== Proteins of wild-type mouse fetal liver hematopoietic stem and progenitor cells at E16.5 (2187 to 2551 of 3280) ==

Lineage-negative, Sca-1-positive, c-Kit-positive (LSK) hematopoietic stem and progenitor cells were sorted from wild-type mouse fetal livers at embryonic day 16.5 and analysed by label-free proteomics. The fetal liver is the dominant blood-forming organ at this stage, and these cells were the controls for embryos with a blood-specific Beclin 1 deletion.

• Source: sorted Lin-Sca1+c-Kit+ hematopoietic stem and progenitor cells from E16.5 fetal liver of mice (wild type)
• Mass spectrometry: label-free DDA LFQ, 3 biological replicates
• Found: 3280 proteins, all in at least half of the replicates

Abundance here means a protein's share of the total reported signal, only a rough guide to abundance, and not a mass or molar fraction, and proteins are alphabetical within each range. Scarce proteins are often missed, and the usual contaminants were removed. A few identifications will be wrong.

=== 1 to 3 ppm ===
gene,accession,name
Aak1,Q3UHJ0,AP2-associated protein kinase 1
Aar2,Q9D2V5,Protein AAR2 homolog
Aars2,Q14CH7,"Alanine--tRNA ligase, mitochondrial"
Abcb10,Q9JI39,"ATP-binding cassette sub-family B member 10, mitochondrial"
Abcf1,Q6P542,ATP-binding cassette sub-family F member 1
Abi3,Q8BYZ1,ABI gene family member 3
Acaca,Q5SWU9,Acetyl-CoA carboxylase 1
Acot9/Acot10,Q9R0X4,"Acyl-coenzyme A thioesterase 9, mitochondrial"
Adnp,Q9Z103,Activity-dependent neuroprotector homeobox protein
Agap2,Q3UHD9,"Arf-GAP with GTPase, ANK repeat and PH domain-containing protein 2"
Agfg1,Q8K2K6,Arf-GAP domain and FG repeat-containing protein 1
Ahcyl1,Q80SW1,S-adenosylhomocysteine hydrolase-like protein 1
Akap1,O08715,"A-kinase anchor protein 1, mitochondrial"
Aldh7a1,Q9DBF1,Alpha-aminoadipic semialdehyde dehydrogenase
Anapc1,P53995,Anaphase-promoting complex subunit 1
Ank1,Q02357,Ankyrin-1
Ap1g2,O88512,AP-1 complex subunit gamma-like 2
Ap2m1,P84091,AP-2 complex subunit mu
Ap3b1,Q9Z1T1,AP-3 complex subunit beta-1
Apoe,P08226,Apolipoprotein E
Arfgap2,Q99K28,ADP-ribosylation factor GTPase-activating protein 2
Arfgef2,A2A5R2,Brefeldin A-inhibited guanine nucleotide-exchange protein 2
Arfrp1,Q8BXL7,ADP-ribosylation factor-related protein 1
Arhgef1,Q61210,Rho guanine nucleotide exchange factor 1
Arid1a,A2BH40,AT-rich interactive domain-containing protein 1A
Arid3a,Q62431,AT-rich interactive domain-containing protein 3A
Arl8b,Q9CQW2,ADP-ribosylation factor-like protein 8B
Ash2l,Q91X20,Set1/Ash2 histone methyltransferase complex subunit ASH2
Atl3,Q91YH5,Atlastin-3
Atp2b4,Q6Q477,Plasma membrane calcium-transporting ATPase 4
Bccip,Q9CWI3,BRCA2 and CDKN1A-interacting protein
Bckdk,O55028,Branched-chain alpha-ketoacid dehydrogenase kinase
Bloc1s3,Q5U5M8,Biogenesis of lysosome-related organelles complex 1 subunit 3
Brd4,Q9ESU6,Bromodomain-containing protein 4
Brd9,Q3UQU0,Bromodomain-containing protein 9
C3,P01027,Complement C3
Capns1/Capns2,O88456,Calpain small subunit 1
Casp2,P29594,Caspase-2
Cast,P51125,Calpastatin
Ccar1,Q8CH18,Cell division cycle and apoptosis regulator protein 1
Ccnd3,P30282,G1/S-specific cyclin-D3
Cdc16,Q8R349,Cell division cycle protein 16 homolog
Cdc6,O89033,Cell division control protein 6 homolog
Cdc73,Q8JZM7,Parafibromin
Cdca8,Q8BHX3,Borealin
Cdh5,P55284,Cadherin-5
Cemip2,Q5FWI3,Cell surface hyaluronidase
Cep135,Q6P5D4,Centrosomal protein of 135 kDa
Cep43,Q66JX5,Centrosomal protein 43
Cggbp1,Q8BHG9,CGG triplet repeat-binding protein 1
Chaf1b,Q9D0N7,Chromatin assembly factor 1 subunit B
Chek2,Q9Z265,Serine/threonine-protein kinase Chk2
Chst14,Q80V53,Carbohydrate sulfotransferase 14
Clip1,Q922J3,CAP-Gly domain-containing linker protein 1
Clybl,Q8R4N0,"Citramalyl-CoA lyase, mitochondrial"
Cnot1,Q6ZQ08,CCR4-NOT transcription complex subunit 1
Cnpy4,Q8BQ47,Protein canopy homolog 4
Commd4,Q9CQ02,COMM domain-containing protein 4
Copg2,Q9QXK3,Coatomer subunit gamma-2
Coq3,Q8BMS4,"Ubiquinone biosynthesis O-methyltransferase, mitochondrial"
Cpsf2,O35218,Cleavage and polyadenylation specificity factor subunit 2
Crkl,P47941,Crk-like protein
Crnkl1,P63154,Crooked neck-like protein 1
Cst7,O89098,Cystatin-F
Cstb,Q62426,Cystatin-B
Ctss,O70370,Cathepsin S
Cul2,Q9D4H8,Cullin-2
Cux1,P53564,Homeobox protein cut-like 1
Cybc1,Q3TYS2,Cytochrome b-245 chaperone 1
Dap3,Q9ER88,Small ribosomal subunit protein mS29
Dcaf8,Q8N7N5,DDB1- and CUL4-associated factor 8
Dcp1a,Q91YD3,mRNA-decapping enzyme 1A
Ddi2,A2ADY9,Protein DDI1 homolog 2
Ddx24,Q9ESV0,ATP-dependent RNA helicase DDX24
Ddx27,Q921N6,Probable ATP-dependent RNA helicase DDX27
Dera,Q91YP3,Deoxyribose-phosphate aldolase
Des,P31001,Desmin
Dhrs1,Q99L04,Dehydrogenase/reductase SDR family member 1
Dhrs7,Q9CXR1,Dehydrogenase/reductase SDR family member 7
Dipk2a,Q3USZ8,Divergent protein kinase domain 2A
Dnm1l,Q8K1M6,Dynamin-1-like protein
Dok1,P97465,Docking protein 1
Dpysl5,Q9EQF6,Dihydropyrimidinase-related protein 5
DSCC1,Q14AI0,Sister chromatid cohesion protein DCC1
Dtymk,P97930,Thymidylate kinase
Dusp3,Q9D7X3,Dual specificity protein phosphatase 3
Ebna1bp2,Q9D903,Probable rRNA-processing protein EBP2
Eci2,Q9WUR2,Enoyl-CoA delta isomerase 2
Edc4,Q3UJB9,Enhancer of mRNA-decapping protein 4
Ehd4,Q9EQP2,EH domain-containing protein 4
Ehmt2,Q9Z148,Histone-lysine N-methyltransferase EHMT2
Eloc,P83940,Elongin-C
Elp1,Q7TT37,Elongator complex protein 1
Emb,P21995,Embigin
Eps15,P42567,Epidermal growth factor receptor substrate 15
Ermp1,Q3UVK0,Endoplasmic reticulum metallopeptidase 1
Exosc10,P56960,Exosome complex component 10
Fcho2,Q3UQN2,F-BAR domain only protein 2
Fer,P70451,Tyrosine-protein kinase Fer
Fgd5,Q80UZ0,"FYVE, RhoGEF and PH domain-containing protein 5"
Fkbp11,Q9D1M7,Peptidyl-prolyl cis-trans isomerase FKBP11
Flot2,Q60634,Flotillin-2
Fmr1,P35922,Fragile X messenger ribonucleoprotein 1
G3bp2,P97379,Ras GTPase-activating protein-binding protein 2
Galns,Q571E4,N-acetylgalactosamine-6-sulfatase
Gata4,Q08369,Transcription factor GATA-4
Gba1,P17439,Lysosomal acid glucosylceramidase
Gbe1,Q9D6Y9,"1,4-alpha-glucan-branching enzyme"
Gclm,O09172,Glutamate--cysteine ligase regulatory subunit
Get3,O54984,ATPase GET3
Gfm1,Q8K0D5,"Elongation factor G, mitochondrial"
Gfus,P23591,GDP-L-fucose synthase
Git2,Q9JLQ2,ARF GTPase-activating protein GIT2
Gls,D3Z7P3,"Glutaminase kidney isoform, mitochondrial"
Gna13,P27601,Guanine nucleotide-binding protein subunit alpha-13
Gnai3,Q9DC51,Guanine nucleotide-binding protein G(i) subunit alpha-3
Gnl2,Q99LH1,Nucleolar GTP-binding protein 2
Gnpda1,O88958,Glucosamine-6-phosphate deaminase 1
Golga2,Q921M4,Golgin subfamily A member 2
Golga7,Q91W53,Golgin subfamily A member 7
Gpd1,P13707,"Glycerol-3-phosphate dehydrogenase [NAD(+)], cytoplasmic"
Gpd2,Q64521,"Glycerol-3-phosphate dehydrogenase, mitochondrial"
Gsdmd,Q9D8T2,Gasdermin-D
Gtf3c4,Q8BMQ2,General transcription factor 3C polypeptide 4
H2-D1,P01899,"H-2 class I histocompatibility antigen, D-B alpha chain"
H2-K1,P01901,"H-2 class I histocompatibility antigen, K-B alpha chain"
Hdgfl3,Q9JMG7,Hepatoma-derived growth factor-related protein 3
Hgsnat,Q3UDW8,Heparan-alpha-glucosaminide N-acetyltransferase
Hic2,Q9JLZ6,Hypermethylated in cancer 2 protein
Hpf1,Q8CFE2,Histone PARylation factor 1
Hps3,Q91VB4,BLOC-2 complex member HPS3
Hsd17b11,Q9EQ06,Estradiol 17-beta-dehydrogenase 11
Hsd17b8,P50171,(3R)-3-hydroxyacyl-CoA dehydrogenase
Iah1,Q9DB29,Isoamyl acetate-hydrolyzing esterase 1 homolog
Iars2,Q8BIJ6,"Isoleucine--tRNA ligase, mitochondrial"
Ifi204,P0DOV2,Interferon-activable protein 204
Ik,Q9Z1M8,Protein Red
Ipo11,Q8K2V6,Importin-11
Irf2bp1,Q8R3Y8,Interferon regulatory factor 2-binding protein 1
Irf2bp2,E9Q1P8,Interferon regulatory factor 2-binding protein 2
Itga4,Q00651,Integrin alpha-4
Itgb2,P11835,Integrin beta-2
Itgb3bp,Q9CQ82,Centromere protein R
Itih4,A6X935,"Inter alpha-trypsin inhibitor, heavy chain 4"
Itpr3,P70227,"Inositol 1,4,5-trisphosphate-gated calcium channel ITPR3"
Kat7,Q5SVQ0,Histone acetyltransferase KAT7
Kdm5a,Q3UXZ9,Lysine-specific demethylase 5A
Kif11,Q6P9P6,Kinesin-like protein KIF11
Kpna6,O35345,Importin subunit alpha-7
Krr1,Q8BGA5,KRR1 small subunit processome component homolog
Ktn1,Q61595,Kinectin
Lamp2,P17047,Lysosome-associated membrane glycoprotein 2
Las1l,A2BE28,Ribosomal biogenesis protein LAS1L
Ldb3,Q9JKS4,LIM domain-binding protein 3
Leng8,Q8CBY3,Leukocyte receptor cluster member 8 homolog
Lipa,Q9Z0M5,Lysosomal acid lipase/cholesteryl ester hydrolase
Lmf1,Q3U3R4,Lipase maturation factor 1
Lrch4,Q921G6,Leucine-rich repeat and calponin homology domain-containing protein 4
Lrp1,Q91ZX7,Prolow-density lipoprotein receptor-related protein 1
LRWD1,Q8BUI3,Leucine-rich repeat and WD repeat-containing protein 1
Lsm7,Q9CQQ8,U6 snRNA-associated Sm-like protein LSm7
Luc7l,Q9CYI4,Putative RNA-binding protein Luc7-like 1
Mak16,Q8BGS0,Protein MAK16 homolog
Man1a1,P45700,"Mannosyl-oligosaccharide 1,2-alpha-mannosidase IA"
Man2a1,P27046,Alpha-mannosidase 2
Map3k20,Q9ESL4,Mitogen-activated protein kinase kinase kinase 20
Mbd1,Q9Z2E2,Methyl-CpG-binding domain protein 1
Mcam,Q8R2Y2,Cell surface glycoprotein MUC18
Meaf6,Q2VPQ9,Chromatin modification-related protein MEAF6
Mecp2,Q9Z2D6,Methyl-CpG-binding protein 2
Mesd,Q9ERE7,LRP chaperone MESD
Mfap1a,C0HKD8,Microfibrillar-associated protein 1A
Mia2,Q91ZV0,Melanoma inhibitory activity protein 2
Mix23,Q8R3Q6,Protein MIX23
Mki67,E9PVX6,Proliferation marker protein Ki-67
Mkrn2,Q9ERV1,E3 ubiquitin-protein ligase makorin-2
Mrpl22,Q8BU88,Large ribosomal subunit protein uL22m
Mrpl23,O35972,Large ribosomal subunit protein uL23m
Mrpl38,Q8K2M0,Large ribosomal subunit protein mL38
Mrps10,Q80ZK0,Small ribosomal subunit protein uS10m
Mrps16,Q9CPX7,Small ribosomal subunit protein bS16m
Mrps7,Q80X85,Small ribosomal subunit protein uS7m
Mrrf,Q9D6S7,"Ribosome-recycling factor, mitochondrial"
Mtx1,P47802,Metaxin-1
Mtx2,O88441,Metaxin-2
Mvp,Q9EQK5,Major vault protein
Mylk,Q6PDN3,"Myosin light chain kinase, smooth muscle"
Naa40,Q8VE10,N-alpha-acetyltransferase 40
Naa50,Q6PGB6,N-alpha-acetyltransferase 50
Ncf2,O70145,Neutrophil cytosol factor 2
Ncoa5,Q91W39,Nuclear receptor coactivator 5
Ndc1,Q8VCB1,Nucleoporin NDC1
Ndufa12,Q7TMF3,NADH dehydrogenase [ubiquinone] 1 alpha subcomplex subunit 12
Ndufc2,Q9CQ54,NADH dehydrogenase [ubiquinone] 1 subunit C2
Nelfb,Q8C4Y3,Negative elongation factor B
Nes,Q6P5H2,Nestin
Nfyc,P70353,Nuclear transcription factor Y subunit gamma
Nipsnap2,O55126,Protein NipSnap homolog 2
Nme4,Q9WV84,"Nucleoside diphosphate kinase, mitochondrial"
Nol11,Q8BJW5,Nucleolar protein 11
Nop14,Q8R3N1,Nucleolar protein 14
Nt5c3a,Q9D020,Cytosolic 5'-nucleotidase 3A
Nucb2,P81117,Nucleobindin-2
Nudt16l1,Q8VHN8,Tudor-interacting repair regulator protein
Nup107,Q8BH74,Nuclear pore complex protein Nup107
Nup35,Q8R4R6,Nucleoporin NUP35
Nup43,P59235,Nucleoporin Nup43
Nup50,Q9JIH2,Nuclear pore complex protein Nup50
Nvl,Q9DBY8,Nuclear valosin-containing protein-like
Oga,Q9EQQ9,Protein O-GlcNAcase
Ovca2,Q9D7E3,Esterase OVCA2
P01630,P01630,Ig kappa chain V-II region 7S34.1
P4ha1,Q60715,Prolyl 4-hydroxylase subunit alpha-1
Pafah1b1,P63005,Platelet-activating factor acetylhydrolase IB subunit beta
Paox,Q8C0L6,Peroxisomal N(1)-acetyl-spermine/spermidine oxidase
Parn,Q8VDG3,Poly(A)-specific ribonuclease PARN
Pccb,Q99MN9,"Propionyl-CoA carboxylase beta chain, mitochondrial"
Pcid2,Q8BFV2,PCI domain-containing protein 2
Pcmt1,P23506,Protein-L-isoaspartate(D-aspartate) O-methyltransferase
Pcnt,P48725,Pericentrin
Pcyox1,Q9CQF9,Prenylcysteine oxidase 1
Pdcd10,Q8VE70,Programmed cell death protein 10
Pdcd11,Q6NS46,Protein RRP5 homolog
Pdxdc1,Q99K01,Pyridoxal-dependent decarboxylase domain-containing protein 1
Pdxk,Q8K183,Pyridoxal kinase
Pes1,Q9EQ61,Pescadillo homolog
Pgp,Q8CHP8,Glycerol-3-phosphate phosphatase
Phf2,Q9WTU0,Lysine-specific demethylase PHF2
Pin1,Q9QUR7,Peptidyl-prolyl cis-trans isomerase NIMA-interacting 1
Plcg1,Q62077,"1-phosphatidylinositol 4,5-bisphosphate phosphodiesterase gamma-1"
Pld4,Q8BG07,5'-3' exonuclease PLD4
Plod2,Q9R0B9,"Procollagen-lysine,2-oxoglutarate 5-dioxygenase 2"
Plpp3,Q99JY8,Phospholipid phosphatase 3
Pml,Q60953,Protein PML
Pnpt1,Q8K1R3,"Polyribonucleotide nucleotidyltransferase 1, mitochondrial"
Pofut2,Q8VHI3,GDP-fucose protein O-fucosyltransferase 2
Polr2b,Q8CFI7,DNA-directed RNA polymerase II subunit RPB2
Ppa2,Q91VM9,"Inorganic pyrophosphatase 2, mitochondrial"
Ppfibp2,O35711,Liprin-beta-2
Ppic,P30412,Peptidyl-prolyl cis-trans isomerase C
Ppp1r2,Q9DCL8,Protein phosphatase inhibitor 2
Ppp1r8,Q8R3G1,Nuclear inhibitor of protein phosphatase 1
Ppp4c,P97470,Serine/threonine-protein phosphatase 4 catalytic subunit
Preb,Q9WUQ2,Guanine nucleotide-exchange factor SEC12
Prim1,P20664,DNA primase small subunit
Prkar2a,P12367,cAMP-dependent protein kinase type II-alpha regulatory subunit
Prkcd,P28867,Protein kinase C delta type
Prkcq,Q02111,Protein kinase C theta type
Prorsd1,Q9D820,Prolyl-tRNA synthetase associated domain-containing protein 1
Prpf3,Q922U1,U4/U6 small nuclear ribonucleoprotein Prp3
Prpf6,Q91YR7,Pre-mRNA-processing factor 6
Prune1,Q8BIW1,Exopolyphosphatase PRUNE1
Ptgr2,Q8VDQ1,Prostaglandin reductase 2
Ptpn1,P35821,Tyrosine-protein phosphatase non-receptor type 1
Ptpn7,Q8BUM3,Tyrosine-protein phosphatase non-receptor type 7
Ptpre,P49446,Receptor-type tyrosine-protein phosphatase epsilon
Pum1,Q80U78,Pumilio homolog 1
Pus10,Q9D3U0,tRNA pseudouridine synthase Pus10
Pwp1,Q99LL5,Periodic tryptophan protein 1 homolog
Pwp2,Q8BU03,Periodic tryptophan protein 2 homolog
Pycr3,Q9DCC4,Pyrroline-5-carboxylate reductase 3
Pym1,Q8CHP5,Partner of Y14 and mago
Qki,Q9QYS9,KH domain-containing RNA-binding protein QKI
Qtrt2,B8ZXI1,Queuine tRNA-ribosyltransferase accessory subunit 2
Rad50,P70388,DNA repair protein RAD50
Rai1,Q61818,Retinoic acid-induced protein 1
Rasa3,Q60790,Ras GTPase-activating protein 3
Rbm25,B2RY56,RNA-binding protein 25
Rbm26,Q6NZN0,RNA-binding protein 26
Rbm8a,Q9CWZ3,RNA-binding protein 8A
Rbpms,Q9WVB0,RNA-binding protein with multiple splicing
Rfc2,Q9WUK4,Replication factor C subunit 2
Ripk3,Q9QZL0,Receptor-interacting serine/threonine-protein kinase 3
Rmdn1,Q9DCV4,Regulator of microtubule dynamics protein 1
Rnaset2a,C0HKG5,Ribonuclease T2-A
Rnf2,Q9CQJ4,E3 ubiquitin-protein ligase RING2
Rnpep,Q8VCT3,Aminopeptidase B
Robo2,Q7TPD3,Roundabout homolog 2
Rock1,P70335,Rho-associated protein kinase 1
Rock2,P70336,Rho-associated protein kinase 2
Rpl37a,P61514,Large ribosomal subunit protein eL43
Rpp30,O88796,Ribonuclease P protein subunit p30
Rps6ka1,P18653,Ribosomal protein S6 kinase alpha-1
Rrp12,Q6P5B0,RRP12-like protein
Sap30bp,Q02614,SAP30-binding protein
Sash1,P59808,SAM and SH3 domain-containing protein 1
Scaf4,Q7TSH6,SR-related and CTD-associated factor 4
Scamp2,Q9ERN0,Secretory carrier-associated membrane protein 2
Scarb2,O35114,Lysosome membrane protein 2
Scyl2,Q8CFE4,SCY1-like protein 2
Sel1l,Q9Z2G6,Protein sel-1 homolog 1
Serinc3,Q9QZI9,Serine incorporator 3
Slc1a5,P51912,Neutral amino acid transporter B(0)
Slc25a10,Q9QZD8,Mitochondrial dicarboxylate carrier
Slc25a12,Q8BH59,"Electrogenic aspartate/glutamate antiporter SLC25A12, mitochondrial"
Slc25a22,Q9D6M3,Mitochondrial glutamate carrier 1
Slc25a24,Q8BMD8,Mitochondrial adenyl nucleotide antiporter SLC25A24
Slc7a1,Q09143,High affinity cationic amino acid transporter 1
Slirp,Q9D8T7,"SRA stem-loop-interacting RNA-binding protein, mitochondrial"
Smad1/Smad5,P70340,Mothers against decapentaplegic homolog 1
Smap2,Q7TN29,Stromal membrane-associated protein 2
Smndc1,Q8BGT7,Survival of motor neuron-related-splicing factor 30
Smyd2,Q8R5A0,N-lysine methyltransferase SMYD2
Snx9,Q91VH2,Sorting nexin-9
Spta1,P08032,"Spectrin alpha chain, erythrocytic 1"
Srek1,Q8BZX4,Splicing regulatory glutamine/lysine-rich protein 1
Srprb,P47758,Signal recognition particle receptor subunit beta
Srsf4,Q8VE97,Serine/arginine-rich splicing factor 4
Ssna1,Q9JJ94,Microtubule nucleation factor SSNA1
Stat3,P42227,Signal transducer and activator of transcription 3
Steep1,Q8VDP2,STING ER exit protein
Stk3,Q9JI10,Serine/threonine-protein kinase 3
Stk38,Q91VJ4,Serine/threonine-protein kinase 38
Stt3b,Q3TDQ1,Dolichyl-diphosphooligosaccharide--protein glycosyltransferase subunit STT3B
Stub1,Q9WUD1,E3 ubiquitin-protein ligase CHIP
Stx7,O70439,Syntaxin-7
Suv39h1,O54864,Histone-lysine N-methyltransferase SUV39H1
Syne1,Q6ZWR6,Nesprin-1
Tapt1,Q4VBD2,Transmembrane anterior posterior transformation protein 1
Tdrd3,Q91W18,Tudor domain-containing protein 3
Thsd4,Q3UTY6,Thrombospondin type-1 domain-containing protein 4
Timm44,O35857,Mitochondrial import inner membrane translocase subunit TIM44
Timp3,P39876,Metalloproteinase inhibitor 3
Tlr2,Q9QUN7,Toll-like receptor 2
Tmem205,Q91XE8,Transmembrane protein 205
Tmem33,Q9CR67,Transmembrane protein 33
Top3b,Q9Z321,DNA topoisomerase 3-beta-1
Tprkb,Q8QZZ7,EKC/KEOPS complex subunit Tprkb
Trmt2a,Q8BNV1,tRNA (uracil-5-)-methyltransferase homolog A
Trmt61a,Q80XC2,tRNA (adenine(58)-N(1))-methyltransferase catalytic subunit TRMT61A
Tsc22d4,Q9EQN3,TSC22 domain family protein 4
Tsr1,Q5SWD9,Pre-rRNA-processing protein TSR1 homolog
Tubb6,Q922F4,Tubulin beta-6 chain
Txlna,Q6PAM1,Alpha-taxilin
Txndc9,Q9CQ79,Thioredoxin domain-containing protein 9
Uap1l1,Q3TW96,UDP-N-acetylhexosamine pyrophosphorylase-like protein 1
Ube2l6,Q9QZU9,Ubiquitin/ISG15-conjugating enzyme E2 L6
Ube2m,P61082,NEDD8-conjugating enzyme Ubc12
Ube4b,Q9ES00,Ubiquitin conjugation factor E4 B
Ubxn4,Q8VCH8,UBX domain-containing protein 4
Uckl1,Q91YL3,Uridine-cytidine kinase-like 1
Ugdh,O70475,UDP-glucose 6-dehydrogenase
Unc13d,B2RUP2,Protein unc-13 homolog D
Urb1,Q571H0,Nucleolar pre-ribosomal-associated protein 1
Use1,Q9CQ56,Vesicle transport protein USE1
Uso1,Q9Z1Z0,General vesicular transport factor p115
Usp10,P52479,Ubiquitin carboxyl-terminal hydrolase 10
Utp11,Q9CZJ1,Probable U3 small nucleolar RNA-associated protein 11
Utp14a,Q640M1,U3 small nucleolar RNA-associated protein 14 homolog A
Utp15,Q8C7V3,U3 small nucleolar RNA-associated protein 15 homolog
Vps25,Q9CQ80,Vacuolar protein-sorting-associated protein 25
Vps26c,O35075,Vacuolar protein sorting-associated protein 26C
Vps36,Q91XD6,Vacuolar protein-sorting-associated protein 36
Vrk2,Q8BN21,Serine/threonine-protein kinase VRK2
Vwa8,Q8CC88,von Willebrand factor A domain-containing protein 8
Vwf,Q8CIZ8,von Willebrand factor
Wbp11,Q923D5,WW domain-binding protein 11
Wdfy4,E9Q2M9,WD repeat- and FYVE domain-containing protein 4
Wdr3,Q8BHB4,WD repeat-containing protein 3
Whr1,Q9JHN8,Winged helix repair factor 1
Xpo5,Q924C1,Exportin-5
Xpo7,Q9EPK7,Exportin-7
Xrn2,Q9DBR1,5'-3' exoribonuclease 2
Zcchc8,Q9CYA6,Zinc finger CCHC domain-containing protein 8
Zpr1,Q62384,Zinc finger protein ZPR1